# Arabidopsis thaliana At2g15010 Probable thionin-2.3 [Q8VZK8]

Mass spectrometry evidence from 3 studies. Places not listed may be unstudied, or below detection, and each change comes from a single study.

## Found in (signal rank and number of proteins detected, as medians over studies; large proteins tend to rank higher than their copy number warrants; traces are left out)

dry seed; #61 of 2800 (1 study)
seed; #590 of 4600 (2 studies, 550 to 630)

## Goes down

72 h vs 48 h after imbibition, in seeds of Arabidopsis thaliana Col-0: 3.9x (n=3)